Os02g0119400 protein (Os02g0119400), Oryza sativa

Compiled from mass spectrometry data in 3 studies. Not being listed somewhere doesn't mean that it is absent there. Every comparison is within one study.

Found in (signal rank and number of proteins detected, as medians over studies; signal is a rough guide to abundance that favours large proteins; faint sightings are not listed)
- seed [rank 1700 of 6000 (1 study)]
- leaf [rank 3800 of 7500 (3 studies, 3800 to 5100)]

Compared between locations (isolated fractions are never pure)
- Oryza sativa; seed vs leaf: 2.8x higher (n=3)